Nitroxoline-resistant Escherichia coli mutant M7 versus parent strain ATCC 25922 (1 to 308 of 616)

Mutant M7 arose from E. coli ATCC 25922 during ten days of adaptation to rising sub-inhibitory nitroxoline, an 8-hydroxyquinoline antibiotic that chelates metal ions. It carries a premature stop codon at Glu55 of mprA (emrR), which encodes the repressor of the EmrAB multidrug efflux pump, but keeps the wild-type envZ gene for the sensor kinase that controls outer membrane porins. Both strains were grown in Mueller-Hinton broth to early stationary phase for whole-cell proteomics.

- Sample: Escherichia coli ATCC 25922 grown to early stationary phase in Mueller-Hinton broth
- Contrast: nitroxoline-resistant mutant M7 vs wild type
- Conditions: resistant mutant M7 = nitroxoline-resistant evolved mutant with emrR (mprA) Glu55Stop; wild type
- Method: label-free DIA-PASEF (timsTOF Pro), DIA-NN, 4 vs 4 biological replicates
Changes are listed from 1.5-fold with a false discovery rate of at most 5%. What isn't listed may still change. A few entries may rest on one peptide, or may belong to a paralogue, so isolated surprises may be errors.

Of 2276 proteins tested, 290 were higher and 326 lower in “resistant mutant M7” than in “wild type”.

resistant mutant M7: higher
Gene name,Protein name,Factor,Same direction in,q
sgcX,Putative aminopeptidase SgcX,18-fold,4/4,6e-09
flu,Antigen 43,16-fold,4/4,1e-11
emrA,Multidrug export protein EmrA,13-fold,4/4,1e-11
marR,Multiple antibiotic resistance protein MarR,11-fold,4/4,2e-06
ybcY,Putative uncharacterized protein YbcY,11-fold,4/4,3e-09
yhbW,Luciferase-like monooxygenase,11-fold,4/4,1e-07
emrB,Multidrug export protein EmrB,9.3-fold,4/4,1e-07
fliD,Flagellar hook-associated protein 2,9-fold,4/4,6e-07
leuB,3-isopropylmalate dehydrogenase,7.9-fold,4/4,1e-07
yqjH,NADPH-dependent ferric-chelate reductase,7.9-fold,4/4,9e-10
leuA,2-isopropylmalate synthase,7.9-fold,4/4,4e-08
leuC,3-isopropylmalate dehydratase large subunit,7.2-fold,4/4,3e-07
yraQ,UPF0718 protein YraQ,5.9-fold,4/4,0.0002
sdaB,L-serine dehydratase 2,5.7-fold,4/4,5e-08
yeiR,Zinc chaperone YeiR,5.3-fold,4/4,1e-08
nfsA,Oxygen-insensitive NADPH nitroreductase,5-fold,4/4,2e-08
speC,Constitutive ornithine decarboxylase,4.7-fold,4/4,2e-08
gcvH,Glycine cleavage system H protein,4.6-fold,4/4,2e-05
leuD,3-isopropylmalate dehydratase small subunit,4.5-fold,4/4,6e-05
phoH,Protein PhoH,4.1-fold,4/4,2e-05
cheA,Chemotaxis protein CheA,4-fold,4/4,4e-08
flgL,Flagellar hook-associated protein 3,4-fold,4/4,7e-06
endA,Endonuclease-1,3.8-fold,4/4,4e-05
ilvM,Acetolactate synthase isozyme 2 small subunit,3.7-fold,4/4,0.0003
flgI,Flagellar P-ring protein,3.7-fold,4/4,2e-07
osmC,Peroxiredoxin OsmC,3.7-fold,4/4,0.0002
mdaB,NADPH:quinone oxidoreductase MdaB,3.6-fold,4/4,6e-09
ybaL,Putative cation/proton antiporter YbaL,3.5-fold,4/4,5e-07
pqqU,Pyrroloquinoline quinone transporter,3.5-fold,4/4,1e-05
ubiX,Flavin prenyltransferase UbiX,3.5-fold,4/4,2e-06
tsr,Methyl-accepting chemotaxis protein I,3.4-fold,4/4,2e-06
fliF,Flagellar M-ring protein,3.4-fold,4/4,6e-07
cheR,Chemotaxis protein methyltransferase,3.3-fold,4/4,0.0003
cheW,Chemotaxis protein CheW,3.2-fold,4/4,5e-08
fliM,Flagellar motor switch protein FliM,3.2-fold,4/4,5e-07
yecR,Uncharacterized protein YecR,3.1-fold,4/4,0.001
dedA,Protein DedA,3.1-fold,4/4,0.0003
fliN,Flagellar motor switch protein FliN,3.1-fold,4/4,1e-05
bioF,8-amino-7-oxononanoate synthase,3-fold,4/4,0.003
lgoR,Probable HTH-type transcriptional regulator LgoR,3-fold,3/3,0.04
baeS,Signal transduction histidine-protein kinase BaeS,3-fold,4/4,0.01
apbE,FAD:protein FMN transferase,2.9-fold,4/4,1e-05
sdiA,Regulatory protein SdiA,2.9-fold,4/4,6e-05
ybhK,Putative gluconeogenesis factor,2.9-fold,4/4,2e-07
cheB,Protein-glutamate methylesterase/protein-glutamine glutaminase,2.9-fold,4/4,7e-07
yjjA,Uncharacterized protein YjjA,2.9-fold,4/4,0.03
idi,Isopentenyl-diphosphate Delta-isomerase,2.9-fold,4/4,0.02
ygiW,Protein YgiW,2.9-fold,4/4,0.001
ypfJ,Uncharacterized protein YpfJ,2.9-fold,4/4,1e-07
tar,Methyl-accepting chemotaxis protein II,2.8-fold,4/4,7e-06
ydiH,Uncharacterized protein YdiH,2.8-fold,4/4,4e-05
hemB,Delta-aminolevulinic acid dehydratase,2.8-fold,4/4,3e-07
polA,DNA polymerase I,2.7-fold,4/4,2e-08
ycgR,Flagellar brake protein YcgR,2.7-fold,4/4,0.0002
fliA,RNA polymerase sigma factor FliA,2.7-fold,4/4,3e-05
yadG,Uncharacterized ABC transporter ATP-binding protein YadG,2.6-fold,4/4,3e-07
rlhA,23S rRNA 5-hydroxycytidine C2501 synthase,2.6-fold,4/4,2e-05
apt,Adenine phosphoribosyltransferase,2.6-fold,4/4,1e-06
cheZ,Protein phosphatase CheZ,2.5-fold,4/4,6e-05
artP,Arginine transport ATP-binding protein ArtP,2.5-fold,4/4,5e-05
lpxT,Lipid A 1-diphosphate synthase,2.5-fold,4/4,7e-05
mutH,DNA mismatch repair protein MutH,2.5-fold,4/4,2e-06
pncC,Nicotinamide-nucleotide amidohydrolase PncC,2.5-fold,4/4,2e-07
flgK,Flagellar hook-associated protein 1,2.4-fold,4/4,0.02
flgE,Flagellar hook protein FlgE,2.4-fold,4/4,8e-05
proV,Glycine betaine/proline betaine transport system ATP-binding protein ProV,2.4-fold,4/4,0.004
elaA,Protein ElaA,2.4-fold,4/4,2e-05
cheY,Chemotaxis protein CheY,2.4-fold,4/4,3e-05
mscS,Small-conductance mechanosensitive channel,2.4-fold,4/4,6e-08
nfsB,Oxygen-insensitive NAD(P)H nitroreductase,2.4-fold,4/4,8e-07
fliG,Flagellar motor switch protein FliG,2.4-fold,4/4,4e-05
gshB,Glutathione synthetase,2.4-fold,4/4,4e-07
ptsH,Phosphocarrier protein HPr,2.4-fold,4/4,3e-06
yqgF,Putative pre-16S rRNA nuclease,2.4-fold,4/4,2e-05
add,Adenosine deaminase,2.3-fold,4/4,1e-06
osmE,Osmotically-inducible putative lipoprotein OsmE,2.3-fold,4/4,9e-08
ybgI,GTP cyclohydrolase 1 type 2 homolog,2.3-fold,4/4,9e-05
pspA,Phage shock protein A,2.3-fold,4/4,1e-07
recQ,ATP-dependent DNA helicase RecQ,2.3-fold,4/4,0.008
rimK,Ribosomal protein bS6--L-glutamate ligase,2.3-fold,4/4,0.0004
ymjC,Protein YmjC,2.3-fold,4/4,0.03
tolC,Outer membrane protein TolC,2.3-fold,4/4,5e-08
recA,Protein RecA,2.3-fold,4/4,9e-08
mgtA,"Magnesium-transporting ATPase, P-type 1",2.3-fold,4/4,0.006
pspC,Phage shock protein C,2.3-fold,4/4,4e-05
artQ,Arginine ABC transporter permease protein ArtQ,2.3-fold,4/4,0.0002
hslR,Heat shock protein 15,2.2-fold,4/4,0.008
narG,Respiratory nitrate reductase 1 alpha chain,2.2-fold,4/4,5e-05
pspB,Phage shock protein B,2.2-fold,4/4,4e-05
hpt,Hypoxanthine phosphoribosyltransferase,2.2-fold,4/4,8e-07
nrfA,Cytochrome c-552,2.2-fold,4/4,0.0001
ccmE,Cytochrome c-type biogenesis protein CcmE,2.2-fold,4/4,0.0005
lpxL,Lipid A biosynthesis lauroyltransferase,2.2-fold,4/4,0.002
yhaH,Inner membrane protein YhaH,2.2-fold,4/4,0.003
dnaT,Replication restart protein DnaT,2.2-fold,4/4,7e-05
yfiB,Putative lipoprotein YfiB,2.2-fold,4/4,0.004
glpG,Rhomboid protease GlpG,2.2-fold,4/4,0.04
flgB,Flagellar basal body rod protein FlgB,2.1-fold,4/4,0.004
hisA,1-(5-phosphoribosyl)-5-[(5-phosphoribosylamino)methylideneamino] imidazole-4-carboxamide isomerase,2.1-fold,4/4,2e-05
yhaK,Pirin-like protein YhaK,2.1-fold,4/4,0.01
ydfG,NADP-dependent 3-hydroxy acid dehydrogenase YdfG,2.1-fold,4/4,4e-07
narH,Respiratory nitrate reductase 1 beta chain,2.1-fold,4/4,8e-05
proP,Proline/betaine transporter,2.1-fold,4/4,1e-05
yjjU,Uncharacterized protein YjjU,2.1-fold,4/4,0.0007
amiA,N-acetylmuramoyl-L-alanine amidase AmiA,2.1-fold,4/4,0.0006
ribB,"3,4-dihydroxy-2-butanone 4-phosphate synthase",2.1-fold,4/4,4e-07
ydbK,Probable pyruvate-flavodoxin oxidoreductase,2.1-fold,4/4,8e-07
flgM,Negative regulator of flagellin synthesis,2.1-fold,4/4,3e-05
gcd,Quinoprotein glucose dehydrogenase,2-fold,4/4,4e-05
hupA,DNA-binding protein HU-alpha,2-fold,4/4,2e-05
sapB,Putrescine export system permease protein SapB,2-fold,3/3,0.02
glrK,Sensor histidine kinase GlrK,2-fold,4/4,0.002
parE,DNA topoisomerase 4 subunit B,2-fold,4/4,3e-06
cusS,Sensor histidine kinase CusS,2-fold,4/4,0.002
slyX,Protein SlyX,2-fold,4/4,0.0002
metC,Cystathionine beta-lyase MetC,2-fold,4/4,7e-05
acrD,Probable aminoglycoside efflux pump,2-fold,4/4,0.009
yddE,Uncharacterized isomerase YddE,2-fold,4/4,0.01
gshA,Glutamate--cysteine ligase,2-fold,4/4,6e-07
mnmC,tRNA 5-methylaminomethyl-2-thiouridine biosynthesis bifunctional protein MnmC,2-fold,4/4,0.001
motB,Motility protein B,2-fold,4/4,0.0006
queD,"6-carboxy-5,6,7,8-tetrahydropterin synthase",2-fold,4/4,0.003
yoaC,Uncharacterized protein YoaC,2-fold,4/4,0.01
glpC,Anaerobic glycerol-3-phosphate dehydrogenase subunit C,2-fold,4/4,0.0002
plsC,1-acyl-sn-glycerol-3-phosphate acyltransferase,2-fold,4/4,0.0001
csdA,Cysteine desulfurase CsdA,2-fold,4/4,0.0003
csrA,Carbon storage regulator,2-fold,4/4,0.0009
luxS,S-ribosylhomocysteine lyase,2-fold,4/4,6e-07
ycjG,L-Ala-D/L-Glu epimerase,2-fold,4/4,0.0005
yebG,Uncharacterized protein YebG,2-fold,4/4,0.03
agaB,N-acetylgalactosamine-specific phosphotransferase enzyme IIB component 1,1.9-fold,4/4,3e-05
ompC,Outer membrane porin C,1.9-fold,4/4,9e-05
yqeG,Inner membrane transport protein YqeG,1.9-fold,4/4,0.0003
alaA,Glutamate-pyruvate aminotransferase AlaA,1.9-fold,4/4,2e-06
fbaB,Fructose-bisphosphate aldolase class 1,1.9-fold,4/4,2e-06
gadB,Glutamate decarboxylase beta,1.9-fold,4/4,2e-05
rcnR,Transcriptional repressor RcnR,1.9-fold,4/4,0.02
rluB,Ribosomal large subunit pseudouridine synthase B,1.9-fold,4/4,8e-06
grcA,Autonomous glycyl radical cofactor,1.9-fold,4/4,2e-05
parC,DNA topoisomerase 4 subunit A,1.9-fold,4/4,7e-06
srmB,ATP-dependent RNA helicase SrmB,1.9-fold,4/4,2e-06
galP,Galactose-proton symporter,1.9-fold,4/4,0.0002
fliL,Flagellar protein FliL,1.8-fold,4/4,0.0007

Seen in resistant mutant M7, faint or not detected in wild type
Gene,Name,Replicates detected
aegA,Putative oxidoreductase AegA,4/4
prfH,Putative peptide chain release factor homolog,4/4
yjiM,Putative dehydratase subunit YjiM,4/4
flgN,Flagella synthesis protein FlgN,4/4
flhA,Flagellar biosynthesis protein FlhA,4/4
yqiK,Flotillin family inner membrane protein YqiK,4/4

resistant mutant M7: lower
Gene,Name,Factor,Same direction in,q
smf,Protein Smf,19-fold,3/3,0.0004
mtr,Tryptophan-specific transport protein,15-fold,3/3,9e-08
xylF,D-xylose-binding periplasmic protein,11-fold,4/4,2e-06
malF,Maltose/maltodextrin transport system permease protein MalF,9.8-fold,4/4,3e-06
acs,Acetyl-coenzyme A synthetase,9.2-fold,4/4,3e-09
cstA,Peptide transporter CstA,8.4-fold,4/4,2e-08
lamB,Maltoporin,8.4-fold,4/4,6e-09
trpGD,Bifunctional protein TrpGD,8.3-fold,4/4,2e-06
speF,Inducible ornithine decarboxylase,8.3-fold,4/4,5e-06
malM,Maltose operon periplasmic protein,8.2-fold,4/4,9e-10
tnaA,Tryptophanase,7.9-fold,4/4,4e-08
malE,Maltose/maltodextrin-binding periplasmic protein,7.4-fold,4/4,2e-08
malK,Maltose/maltodextrin import ATP-binding protein MalK,7.3-fold,4/4,3e-08
lldP,L-lactate permease,6.2-fold,3/3,4e-05
malP,Maltodextrin phosphorylase,6.2-fold,4/4,1e-10
gltJ,Glutamate/aspartate import permease protein GltJ,5.8-fold,4/4,3e-08
caiD,Carnitinyl-CoA dehydratase,5.7-fold,4/4,6e-07
trpE,Anthranilate synthase component 1,5.6-fold,4/4,1e-05
yoeA,Protein YoeA,5.6-fold,4/4,2e-05
trpC,Tryptophan biosynthesis protein TrpCF,5.6-fold,4/4,5e-07
iraP,Anti-adapter protein IraP,5.4-fold,4/4,9e-06
dppA,Dipeptide-binding protein,5.4-fold,4/4,9e-07
gltK,Glutamate/aspartate import permease protein GltK,5.3-fold,4/4,2e-07
putA,Bifunctional protein PutA,5.3-fold,4/4,4e-08
lldD,L-lactate dehydrogenase,5.3-fold,4/4,8e-08
gltI,Glutamate/aspartate import solute-binding protein,4.9-fold,4/4,6e-09
gatZ,"D-tagatose-1,6-bisphosphate aldolase subunit GatZ",4.8-fold,4/4,2e-05
sxy,Protein Sxy,4.8-fold,4/4,0.0003
glcD,Glycolate oxidase subunit GlcD,4.7-fold,4/4,3e-07
ytfQ,Galactofuranose-binding protein YtfQ,4.5-fold,4/4,5e-06
malT,HTH-type transcriptional regulator MalT,4.4-fold,3/3,0.0007
trpA,Tryptophan synthase alpha chain,4.4-fold,4/4,9e-08
cycA,D-serine/D-alanine/glycine transporter,4.3-fold,4/4,8e-07
ybdZ,Enterobactin biosynthesis protein YbdZ,4.1-fold,4/4,0.003
yhiI,Uncharacterized protein YhiI,4.1-fold,4/4,1e-08
trpB,Tryptophan synthase beta chain,4.1-fold,4/4,8e-07
glcG,Protein GlcG,4-fold,4/4,2e-07
malQ,4-alpha-glucanotransferase,3.9-fold,4/4,1e-08
glcE,Glycolate oxidase subunit GlcE,3.8-fold,4/4,8e-07
glcB,Malate synthase G,3.6-fold,4/4,1e-06
uacR,Putative uric acid sigma-54-dependent transcriptional regulator UacR,3.6-fold,4/4,3e-06
argI/argF,Ornithine carbamoyltransferase subunit I,3.5-fold,4/4,5e-05
dadX,"Alanine racemase, catabolic",3.5-fold,4/4,1e-07
aphA,Class B acid phosphatase,3.5-fold,4/4,2e-07
fumD,Fumarase D,3.5-fold,4/4,9e-05
dadA,D-amino acid dehydrogenase,3.4-fold,4/4,2e-07
yidQ,Uncharacterized protein YidQ,3.4-fold,3/3,0.0002
fucO,Lactaldehyde reductase,3.3-fold,4/4,1e-08
rbbA,Ribosome-associated ATPase,3.2-fold,4/4,3e-05
araF,L-arabinose-binding periplasmic protein,3.1-fold,4/4,0.0002
gudP,Probable galactarate/D-glucarate transporter GudP,3.1-fold,3/3,0.02
ybaV,Uncharacterized protein YbaV,3.1-fold,4/4,0.0002
sbp,Sulfate-binding protein,3-fold,4/4,5e-05
agp,Glucose-1-phosphatase,3-fold,4/4,9e-08
garP,Probable galactarate/D-glucarate transporter GarP,3-fold,3/3,0.002
dctA,Aerobic C4-dicarboxylate transport protein,3-fold,4/4,3e-07
nanQ,N-acetylneuraminate anomerase NanQ,3-fold,4/4,0.0008
lrhA,Probable HTH-type transcriptional regulator LrhA,3-fold,4/4,0.0001
sufC,Probable ATP-dependent transporter SufC,3-fold,4/4,2e-06
putP,Sodium/proline symporter,3-fold,4/4,3e-06
pyrE,Orotate phosphoribosyltransferase,3-fold,4/4,2e-06
malS,Periplasmic alpha-amylase,2.9-fold,2/2,0.004
rihC,Non-specific ribonucleoside hydrolase RihC,2.9-fold,4/4,6e-05
yncE,Uncharacterized protein YncE,2.9-fold,4/4,3e-05
ccp,Cytochrome c peroxidase Ccp,2.8-fold,4/4,3e-07
srlE,PTS system glucitol/sorbitol-specific EIIB component,2.8-fold,3/3,0.0002
cyoB,Cytochrome bo(3) ubiquinol oxidase subunit 1,2.7-fold,4/4,2e-06
argB,Acetylglutamate kinase,2.7-fold,4/4,9e-05
oppA,Periplasmic oligopeptide-binding protein OppA,2.7-fold,4/4,6e-08
ompT,Protease 7,2.7-fold,4/4,9e-06
aldA,Lactaldehyde dehydrogenase,2.6-fold,4/4,1e-05
nanK,N-acetylmannosamine kinase,2.6-fold,4/4,1e-05
yigI,Medium/long-chain acyl-CoA thioesterase YigI,2.6-fold,4/4,0.0003
nmpC,Putative outer membrane porin protein NmpC,2.6-fold,4/4,2e-06
tdcA,HTH-type transcriptional regulator TdcA,2.6-fold,4/4,0.0005
fepB,Ferric enterobactin-binding periplasmic protein FepB,2.6-fold,4/4,3e-05
fepA,Ferrienterobactin receptor,2.6-fold,4/4,4e-06
cyoA,Cytochrome bo(3) ubiquinol oxidase subunit 2,2.5-fold,4/4,8e-07
glgS,Surface composition regulator,2.5-fold,3/3,0.0007
ykgE,Uncharacterized protein YkgE,2.5-fold,4/4,0.0002
sucC,Succinate--CoA ligase [ADP-forming] subunit beta,2.5-fold,4/4,6e-07
yciE,Protein YciE,2.5-fold,2/2,0.04
rnk,Regulator of nucleoside diphosphate kinase,2.5-fold,4/4,2e-05
rbsB,Ribose import binding protein RbsB,2.5-fold,4/4,2e-08
yeaY,Uncharacterized lipoprotein YeaY,2.5-fold,4/4,2e-06
sucD,Succinate--CoA ligase [ADP-forming] subunit alpha,2.5-fold,4/4,7e-07
cbl,HTH-type transcriptional regulator cbl,2.5-fold,3/3,0.03
maeA,NAD-dependent malic enzyme,2.5-fold,4/4,1e-07
ykgF,Uncharacterized electron transport protein YkgF,2.4-fold,4/4,5e-05
gltL,Glutamate/aspartate import ATP-binding protein GltL,2.4-fold,4/4,3e-05
nlpA,Lipoprotein 28,2.4-fold,4/4,4e-06
efeU,Putative inactive ferrous iron permease EfeU,2.4-fold,4/4,0.001
fdoI,"Formate dehydrogenase, cytochrome b556(fdo) subunit",2.4-fold,4/4,0.0004
xylA,Xylose isomerase,2.4-fold,4/4,4e-05
treB,PTS system trehalose-specific EIIBC component,2.4-fold,4/4,8e-05
entB,Enterobactin synthase component B,2.4-fold,4/4,0.0004
yohK,Inner membrane protein YohK,2.3-fold,2/2,0.02
ftnA,Bacterial non-heme ferritin,2.3-fold,4/4,5e-07
crl,Sigma factor-binding protein Crl,2.3-fold,4/4,2e-05
srlD,Sorbitol-6-phosphate 2-dehydrogenase,2.3-fold,3/3,0.004
entF,Enterobactin synthase component F,2.3-fold,4/4,0.0003
tdcC,Threonine/serine transporter TdcC,2.3-fold,4/4,3e-05
maeB,NADP-dependent malic enzyme,2.3-fold,4/4,1e-07
ibpB,Small heat shock protein IbpB,2.3-fold,4/4,0.0004
sufB,Iron-sulfur cluster assembly protein SufB,2.3-fold,2/2,0.006
fadB,Fatty acid oxidation complex subunit alpha,2.3-fold,4/4,0.0005
ecpC,Probable outer membrane usher protein EcpC,2.3-fold,4/4,0.0004
tcyJ,L-cystine-binding protein TcyJ,2.3-fold,4/4,2e-07
malI,Maltose regulon regulatory protein MalI,2.2-fold,4/4,0.004
sad,Succinate semialdehyde dehydrogenase [NAD(P)+] Sad,2.2-fold,4/4,0.0003
lacY,Lactose permease,2.2-fold,4/4,2e-06
otnK,3-oxo-tetronate kinase,2.2-fold,4/4,0.001
ygeY,Uncharacterized protein YgeY,2.2-fold,3/3,0.0005
livJ,Leu/Ile/Val-binding protein,2.2-fold,4/4,0.001
dlgD,"2,3-diketo-L-gulonate reductase",2.2-fold,4/4,0.0002
fucA,L-fuculose phosphate aldolase,2.2-fold,3/3,0.003
entE,Enterobactin synthase component E,2.2-fold,4/4,0.0001
yjgR,Uncharacterized protein YjgR,2.2-fold,4/4,5e-06
lrp,Leucine-responsive regulatory protein,2.2-fold,4/4,3e-07
codB,Cytosine permease,2.2-fold,4/4,0.02
yjbD,Uncharacterized protein YjbD,2.2-fold,4/4,0.02
yibT,Uncharacterized protein YibT,2.2-fold,4/4,0.0003
uspF,Universal stress protein F,2.2-fold,4/4,7e-08
gltA,Citrate synthase,2.2-fold,4/4,3e-05
artJ,ABC transporter arginine-binding protein 1,2.1-fold,4/4,0.01
bcsE,Cyclic di-GMP binding protein BcsE,2.1-fold,4/4,6e-05
yccA,Modulator of FtsH protease YccA,2.1-fold,4/4,0.002
garL,5-keto-4-deoxy-D-glucarate aldolase,2.1-fold,4/4,6e-06
garD,Galactarate dehydratase (L-threo-forming),2.1-fold,4/4,6e-05
aldB,Aldehyde dehydrogenase B,2.1-fold,4/4,0.006
ymgD,Uncharacterized protein YmgD,2.1-fold,4/4,0.0002
nuoN,NADH-quinone oxidoreductase subunit N,2.1-fold,4/4,0.002
ndk,Nucleoside diphosphate kinase,2.1-fold,4/4,8e-05
hmp,Flavohemoprotein,2.1-fold,4/4,7e-06
fecA,Fe(3+) dicitrate transport protein FecA,2.1-fold,4/4,0.0006
entC,Isochorismate synthase EntC,2.1-fold,4/4,0.0004
mdh,Malate dehydrogenase,2.1-fold,4/4,5e-06
yqeF,Probable acetyl-CoA acetyltransferase,2.1-fold,4/4,0.0002
cysQ,"3'(2'),5'-bisphosphate nucleotidase CysQ",2.1-fold,4/4,0.0003
oppB,Oligopeptide transport system permease protein OppB,2.1-fold,4/4,0.0002
melR,Melibiose operon regulatory protein,2.1-fold,4/4,0.0006
allE,(S)-ureidoglycine aminohydrolase,2.1-fold,3/3,0.001
manY,PTS system mannose-specific EIIC component,2.1-fold,4/4,6e-05
dtpB,Dipeptide and tripeptide permease B,2-fold,4/4,0.0002

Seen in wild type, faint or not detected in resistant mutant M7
Gene name,Protein,Replicates detected
mprA,Transcriptional repressor MprA,4/4
actP,Cation/acetate symporter ActP,4/4
fiu,Catecholate siderophore receptor Fiu,4/4
evgS,Sensor protein EvgS,4/4
ftnB,Bacterial non-heme ferritin-like protein,4/4
nanT,Sialic acid transporter NanT,4/4
gatD,Galactitol 1-phosphate 5-dehydrogenase,4/4
tnaB,Low affinity tryptophan permease,4/4
glcA,Glycolate permease GlcA,4/4
yegR,Uncharacterized protein YegR,4/4
gatA,PTS system galactitol-specific EIIA component,4/4
oxc,Oxalyl-CoA decarboxylase,4/4
yheV,Uncharacterized protein YheV,4/4
cpxP,Periplasmic protein CpxP,4/4
allC,Allantoate amidohydrolase,4/4

MprA was not detected in the mutant, in line with the stop codon, and EmrA and EmrB rise about 9- to 13-fold; the antibiotic-resistance regulator MarR also rises about 11-fold. The leucine biosynthesis enzymes LeuA, LeuB, LeuC and LeuD and several flagellar proteins (FliD, FlgL, FlgI) are higher, while maltose uptake proteins drop about 7- to 10-fold. The mutant is a single evolved clone, so some changes may come from mutations other than mprA.